Trypanosoma cruzi TCDM_02993 (C3H1-type domain-containing protein)

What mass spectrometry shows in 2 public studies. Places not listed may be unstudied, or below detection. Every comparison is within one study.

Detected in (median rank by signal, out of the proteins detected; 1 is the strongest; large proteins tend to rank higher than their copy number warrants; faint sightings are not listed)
cultured cells	no. 2500 of 3700 (1 study)

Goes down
metacyclic trypomastigotes vs epimastigotes [Trypanosoma cruzi Sylvio X10 metacyclic trypomastigotes purified from culture vs Trypanosoma cruzi Sylvio X10 epimastigotes from axenic culture]: 2.6-fold (n=4)
cell-derived trypomastigotes vs epimastigotes [Trypanosoma cruzi Sylvio X10 cell culture-derived trypomastigotes from infected H9-C2 cardiomyocyte cultures vs Trypanosoma cruzi Sylvio X10 epimastigotes from axenic culture]: 2.2-fold (n=4)